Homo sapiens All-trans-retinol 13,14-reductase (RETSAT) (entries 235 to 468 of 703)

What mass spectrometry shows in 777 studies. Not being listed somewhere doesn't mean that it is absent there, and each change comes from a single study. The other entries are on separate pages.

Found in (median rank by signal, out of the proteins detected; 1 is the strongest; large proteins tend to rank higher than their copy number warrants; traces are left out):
• dermal microvascular endothelial cells  #2500 of 6700 (2 studies, 1800 to 3300)
• HAP1 cells  #2600 of 7100 (10 studies, middle half 2100 to 3800)
• QH cells  #1900 of 3500 (1 study)
• muscle-tendon tissue  #1700 of 3000 (1 study)
• SD-1 cells  #2400 of 5700 (1 study)
• HEK293T cells (Homo sapiens with Severe acute respiratory syndrome coronavirus 2)  #2300 of 5200 (1 study)
• mature monocyte-derived dendritic cells (Homo sapiens with human herpesvirus 1)  #1900 of 3800 (1 study)
• dermal fibroblasts  #2400 of 5700 (8 studies, middle half 1900 to 2500)
• foreskin fibroblasts  #2700 of 7200 (1 study)
• AsPC-1 cells  #2600 of 6700 (1 study)
• Mast97 cells  #3000 of 8700 (1 study)
• endothelial colony forming cells  #2900 of 8300 (1 study)
• NCI-H1975 cells  #2800 of 7900 (1 study)
• T cells  #2300 of 5100 (1 study)
• LPS141 cells  #2600 of 6600 (1 study)
• LNCaP cells  #2500 of 6100 (6 studies, 1000 to 3300)
• transplanted colon organoids  #2200 of 4700 (1 study)
• skin  #2000 of 3700 (7 studies, 1500 to 2700)
• LM2 cells  #2800 of 7400 (1 study)
• macrophages  #2000 of 3900 (1 study)
• SW620 cells  #2700 of 6500 (1 study)
• KGN cells  #2100 of 4100 (3 studies, 1900 to 2100)
• U251 cells  #2400 of 5400 (1 study)
• glioblastoma stem cells  #1600 of 2500 (1 study)
• prefrontal cortex  #3000 of 8500 (1 study)
• U-937 cells  #2600 of 6400 (3 studies, 2500 to 3500)
• mature monocyte-derived dendritic cells  #2000 of 3800 (1 study)
• fibroblasts  #2500 of 5700 (6 studies, 1400 to 3100)
• lung  #2900 of 7300 (4 studies, 2200 to 3800)
• LX-2 cells  #2900 of 7300 (2 studies, 2600 to 3100)
• LS174T cells  #2600 of 6000 (1 study)
• Caco-2 cells  #2600 of 6000 (4 studies, 2400 to 3400)
• MDA-MB-231 cells  #2500 of 5300 (20 studies, middle half 2200 to 2800)
• colorectal tumor  #2600 of 6100 (3 studies, 2000 to 3400)
• amniotic fluid cells  #1800 of 2700 (1 study)
• NCI-H2030 cells  #2500 of 5600 (2 studies, 2100 to 3000)
• cervical squamous cell carcinoma cells  #2700 of 6300 (1 study)
• MM6 cells  #2600 of 5900 (1 study)
• GAMG cells  #2900 of 7000 (2 studies, 1800 to 3900)
• PL-21 cells  #2600 of 5700 (1 study)
• glioblastoma cells  #2900 of 7200 (3 studies, 1700 to 3200)
• SaOS-2 cells  #2900 of 7000 (1 study)
• A375 cells  #2700 of 6000 (9 studies, middle half 2100 to 3000)
• iPSC-derived macrophages  #3000 of 7200 (2 studies, 2800 to 3200)
• breast tumor  #2300 of 4400 (4 studies, 1600 to 2800)
• mature monocyte-derived dendritic cells (Homo sapiens with human herpesvirus 2)  #2200 of 3800 (1 study)
• bronchoalveolar lavage fluid  #2400 of 4600 (1 study)
• SK-BR-3 cells  #2700 of 5700 (2 studies, 2100 to 3200)
• urothelial cells  #3100 of 7500 (1 study)
• SGBS preadipocytes  #1800 of 2600 (1 study)
• SK-HEP-1 cells  #2100 of 3600 (1 study)
• SiHa cells (Homo sapiens with Human papillomavirus type 16)  #2200 of 3900 (1 study)
• mesenchymal stem cells  #2500 of 4800 (4 studies, 1600 to 3000)
• prostate cancer organoids  #3000 of 7100 (1 study)
• HT-1080 cells  #3200 of 8200 (3 studies, 2400 to 3900)
• exocrine pancreas parenchyma  #2700 of 5900 (1 study)
• OV231 cells  #3000 of 7200 (1 study)
• Mono-Mac-6 cells  #2800 of 6000 (1 study)
• A431 cells  #3200 of 8000 (2 studies, 3100 to 3300)
• SIG-M5 cells  #2700 of 5800 (1 study)
• SK-MEL-147 cells  #3200 of 8000 (1 study)
• TEX cells  #3000 of 6800 (1 study)
• H4 cells  #2600 of 5100 (1 study)
• A549-ACE2 cells  #2800 of 6000 (2 studies, 2300 to 3300)
• sonicate fluid  #1900 of 2700 (1 study)
• EA.hy926 cells  #3200 of 7900 (2 studies, 1800 to 4700)
• RD cells  #3200 of 7700 (2 studies, 2300 to 4100)
• AGS cells  #2700 of 5300 (3 studies, 2600 to 2700)
• prostate cancer cells  #3400 of 8400 (2 studies, 2300 to 4400)
• glioma stem cells  #3100 of 7000 (3 studies, 2400 to 3100)
• iPSC-derived microglia  #3000 of 6700 (2 studies, 2800 to 3200)
• Caco-2 cells (Homo sapiens with Severe acute respiratory syndrome coronavirus 2)  #2700 of 5200 (3 studies, 2400 to 2800)
• induced hepatocytes  #2800 of 5900 (1 study)
• trophoblast stem cells  #2700 of 5200 (2 studies, 1600 to 3800)
• SUM159PT cells  #2800 of 5600 (5 studies, 2000 to 4200)
• A549-ACE2 cells (Homo sapiens with Severe acute respiratory syndrome coronavirus 2)  #2900 of 6000 (2 studies, 2400 to 3400)
• RC-K8 cells  #3300 of 7800 (1 study)
• colorectal adenoma  #3000 of 6300 (2 studies, 2800 to 3100)
• pancreatic islets  #2900 of 5800 (2 studies, 1000 to 4700)
• H1299 cells  #3300 of 7500 (2 studies, 2600 to 4000)
• Caki-2 cells  #2200 of 3300 (1 study)
• iPSC-derived cardioids  #2600 of 4600 (1 study)
• 22Rv1 cells  #3100 of 6700 (3 studies, 2100 to 3900)
• OMM2.3 cells  #2200 of 3300 (1 study)
• lung tumor  #3100 of 6600 (3 studies, 1500 to 4000)
• HCT-15 cells  #2800 of 5400 (1 study)
• A375R cells  #2800 of 5600 (1 study)
• sperm  #3100 of 6800 (2 studies, 1900 to 4300)
• NCI-H929 cells  #3500 of 8500 (1 study)
• U1 cells (Homo sapiens with Human immunodeficiency virus 1)  #3100 of 6400 (1 study)
• pancreatic cancer cell lines  #2300 of 3500 (1 study)
• urothelial cells (Homo sapiens with BK polyomavirus)  #3300 of 7500 (1 study)
• NCI-H292 cells  #3000 of 6000 (1 study)
• SCC-25 cells  #2200 of 3300 (1 study)
• microglia  #3300 of 7200 (1 study)
• RKO cells  #3300 of 7100 (4 studies, 3100 to 3700)
• monocyte-derived mature dendritic cells  #2400 of 3900 (1 study)
• OCI-AML3 cells  #2800 of 5200 (2 studies, 2700 to 2900)
• skeletal muscle  #2400 of 3700 (2 studies, 1800 to 2900)
• HT-29 cells  #3400 of 7500 (5 studies, 2200 to 5100)
• IMR-90 cells  #3400 of 7500 (1 study)
• A673 cells  #3000 of 5900 (2 studies, 2200 to 3800)
• MM.1S cells  #2900 of 5600 (6 studies, 2200 to 4800)
• myocardium  #3000 of 6000 (1 study)
• brain microvascular endothelial cells  #2700 of 4900 (5 studies, 2200 to 3300)
• MFM223 and MDA-MB-231 cells  #3300 of 6900 (1 study)
• bone marrow plasma cells  #2800 of 4900 (2 studies, 2700 to 2900)
• OCI-AML2 cells  #2900 of 5200 (2 studies, 2700 to 3000)
• neuroepithelial stem cells  #2300 of 3200 (1 study)
• KBM-7 cells  #3400 of 7500 (1 study)
• monocyte-derived mature dendritic cells (Homo sapiens with Human alphaherpesvirus 1)  #2500 of 3900 (1 study)
• mammary xenograft tumor (Homo sapiens with Mus musculus)  #3600 of 8100 (1 study)
• KG-1 cells  #3100 of 6000 (1 study)
• pancreas  #3200 of 6200 (3 studies, 1700 to 3300)
• 451Lu cells  #2500 of 4000 (1 study)
• U2OS cells  #3400 of 7000 (8 studies, middle half 2100 to 3600)
• ovarian carcinoma  #2700 of 4400 (1 study)
• CD4+ T cells  #3600 of 7700 (2 studies, 2900 to 4300)
• EOL-1 cells  #3100 of 5900 (1 study)
• UT-7 cells  #3100 of 5900 (1 study)
• HMC3 cells  #3700 of 8100 (2 studies, 2700 to 4700)
• HPAF-II cells  #2900 of 4900 (1 study)
• TIG-3 cells  #3300 of 6700 (1 study)
• MV4-11 cells  #3300 of 6300 (6 studies, 2500 to 4600)
• OCI-AML5 cells  #3100 of 5900 (1 study)
• iPSC-derived astrocytes  #3400 of 6800 (4 studies, 950 to 3800)
• ML-2 cells  #3100 of 5800 (1 study)
• testis  #3100 of 5700 (1 study)
• cholangiocytes  #3600 of 7500 (1 study)
• iPSC-derived neural cells  #3800 of 8300 (1 study)
• skull bone marrow  #2800 of 4300 (1 study)
• lentoid bodies  #3900 of 8700 (1 study)
• HLE-B3 cells  #2900 of 4600 (1 study)
• MAST109 cells  #3900 of 8700 (1 study)
• TT cells  #3800 of 8100 (1 study)
• OE33 cells  #3100 of 5500 (1 study)
• carotid atherosclerotic plaque  #2800 of 4400 (1 study)
• kidney tubules  #3000 of 5000 (1 study)
• monocyte-derived mature dendritic cells (Homo sapiens with Human alphaherpesvirus 2)  #2700 of 3900 (1 study)
• RCC4 cells  #3400 of 6300 (1 study)
• left ventricle  #3500 of 6700 (2 studies, 3300 to 3800)
• OVCAR-8 cells  #3400 of 6300 (2 studies, 2800 to 4100)
• HEK293A cells  #2800 of 4400 (1 study)
• iPSC-derived neurons  #3900 of 8100 (3 studies, 3500 to 4100)
• SCC13 cells  #2900 of 4400 (1 study)
• HEK293 cells  #3700 of 7100 (27 studies, middle half 3100 to 4300)
• OECM-1 cells  #3500 of 6700 (1 study)
• intracellular in epithelial cells (Pseudomonas aeruginosa with Homo sapiens)  #2800 of 4200 (1 study)
• skin tumor  #3500 of 6500 (1 study)
• H441 cells  #3200 of 5200 (2 studies, 1800 to 4500)
• brain  #3100 of 5100 (3 studies, 3000 to 4300)
• ovarian tumor  #3800 of 7300 (3 studies, 2800 to 4600)
• left atrium  #3200 of 5300 (1 study)
• RS4;11 cells  #3400 of 5800 (1 study)
• tumor pericytes  #3300 of 5600 (1 study)
• Ramos cells  #3700 of 6700 (2 studies, 3500 to 3800)
• MelJuSo cells  #3200 of 5000 (2 studies, 2200 to 4200)
• Flp-In T-REx 293 cells  #4100 of 8300 (1 study)
• A549-ACE2 cells (Homo sapiens with Severe acute respiratory syndrome-related coronavirus)  #3400 of 5700 (1 study)
• GSC456 glioblastoma stem cells  #3800 of 7000 (1 study)
• LM3 cells  #3300 of 5300 (1 study)
• neural stem cells  #4100 of 8400 (2 studies, 3100 to 5100)
• HPNE cells  #3200 of 4900 (1 study)
• CD4+ CAR-T cells  #3200 of 5100 (1 study)
• HUVEC-CS cells  #3500 of 5900 (1 study)
• HEK293T cells  #3900 of 7200 (17 studies, middle half 3000 to 4200)
• umbilical vein endothelial cells  #3500 of 5900 (3 studies, 2500 to 3700)
• HL-60 cells  #3400 of 5500 (2 studies, 3200 to 3600)
• exocrine pancreas  #3800 of 6700 (1 study)
• temporal cortex  #3400 of 5300 (1 study)
• SNU-387 cells  #3700 of 6300 (2 studies, 3300 to 4000)
• VCaP cells  #3700 of 6300 (2 studies, 3300 to 4000)
• DKFZ-BT66 cells  #3500 of 5700 (1 study)
• BE(2)-C cells  #4000 of 7400 (1 study)
• BLM cells  #4100 of 7700 (1 study)
• KCNR cells  #4400 of 8700 (1 study)
• tumor  #3700 of 6200 (1 study)
• HPAC cells  #3700 of 6100 (1 study)
• NB1 cells  #4300 of 8300 (2 studies, 4100 to 4500)
• anterior lens capsule  #3500 of 5500 (1 study)
• Kasumi-1 cells  #3700 of 5900 (1 study)
• Jurkat cells  #4400 of 8400 (3 studies, 2800 to 5100)
• DU145 cells  #3800 of 6200 (2 studies, 3600 to 4000)
• induced pluripotent stem cells  #4300 of 7900 (7 studies, 3800 to 5700)
• K562 cells  #4100 of 7200 (8 studies, middle half 3700 to 4800)
• pancreatic neuroendocrine neoplasm  #4000 of 7000 (1 study)
• VL-17A cells  #3800 of 6100 (1 study)
• Ewing sarcoma cells  #4200 of 7300 (1 study)
• ME-1 cells  #3700 of 5800 (1 study)
• right atrium  #3500 of 5200 (1 study)
• NCI-H1568 cells  #4200 of 7200 (1 study)
• KG-1a cells  #3800 of 6000 (1 study)
• SW480 cells  #4100 of 6900 (5 studies, 1700 to 5500)
• Panc-1 cells  #4000 of 6600 (5 studies, 1800 to 5500)
• pancreatic stroma  #3600 of 5300 (1 study)
• SH-SY5Y cells  #4700 of 8700 (7 studies, 3600 to 5500)
• JJN-3 cells  #4600 of 8400 (1 study)
• embryonic stem cells  #4800 of 9000 (3 studies, 4600 to 4800)
• iPSC-derived cardiomyocytes  #4100 of 6500 (3 studies, 3900 to 6100)
• pelvis  #3800 of 5400 (1 study)
• peripheral blood mononuclear cells  #3900 of 5900 (1 study)
• PLB-985 cells  #3900 of 5900 (1 study)
• MD55A3 cells  #4500 of 7700 (1 study)
• peripheral blood leukemia cells  #4000 of 5800 (1 study)
• BJ-5ta cells  #4200 of 6400 (1 study)
• white matter  #4400 of 6900 (1 study)
• retinal pigment epithelium  #4500 of 7100 (1 study)
• cerebral organoids  #4600 of 7300 (2 studies, 4200 to 5000)
• embryoid bodies  #4600 of 7200 (1 study)
• induced neurons  #4800 of 7600 (3 studies, 2500 to 5300)
• NALM-6 cells  #5000 of 8100 (1 study)
• EBC-1 cells  #4600 of 7100 (1 study)
• COR-L24 cells  #5200 of 8500 (1 study)
• HEK293 Flp-In cells  #5200 of 8400 (1 study)
• OCI-Ly1 cells  #5100 of 7900 (1 study)
• hippocampal graft (Homo sapiens with Mus musculus)  #5200 of 7600 (1 study)
• lymphoma cell lines  #5700 of 9100 (1 study)
• trophectoderm-like cells  #5600 of 8600 (1 study)
• leukemic stem/progenitor cells  #5400 of 7800 (1 study)

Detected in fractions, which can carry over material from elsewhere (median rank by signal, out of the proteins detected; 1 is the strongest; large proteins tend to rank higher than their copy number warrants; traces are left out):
• metastatic melanoma tissue, extracellular vesicles  #130 of 6000 (1 study)
• adipocytes, extracellular vesicles  #77 of 920 (1 study)
• adipocytes, mitochondria  #150 of 2000 (1 study)
• HEK293T cells, REEP5-positive ER membrane vesicles  #300 of 3700 (1 study)
• HEK293T cells, SEC61b-positive ER membrane vesicles  #240 of 1700 (1 study)
• liver, microsomes  #370 of 3800 (1 study)
• SK-BR-3 cells, membranes  #320 of 2500 (1 study)
• SHEP21N cells, membranes  #370 of 3200 (1 study)
• bone marrow, extracellular vesicles  #210 of 950 (1 study)
• PNT2 cells, membranes  #370 of 3000 (1 study)
• breast adipose tissue, extracellular vesicles  #340 of 2300 (1 study)
• blood plasma, extracellular vesicles  #210 of 830 (1 study)
• Caco-2 cells, membranes  #400 of 2600 (1 study)
• lung adenocarcinoma cell lines, membranes  #370 of 2200 (1 study)
• retinal pigment epithelium, mitochondria-enriched fraction  #560 of 4100 (1 study)